## HVO_1133 HTH domain protein, Haloferax volcanii

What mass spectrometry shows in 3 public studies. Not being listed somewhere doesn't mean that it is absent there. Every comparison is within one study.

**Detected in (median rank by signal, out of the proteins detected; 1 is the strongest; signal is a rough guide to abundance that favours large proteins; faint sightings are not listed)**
- cultured cells — #130 of 2100 (2 studies, 79 to 190)

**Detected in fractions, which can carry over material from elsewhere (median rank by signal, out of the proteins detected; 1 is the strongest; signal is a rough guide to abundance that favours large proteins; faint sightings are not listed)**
- cultured cells, membranes — #260 of 2200 (1 study)
- cultured cells, soluble fraction — #320 of 2200 (1 study)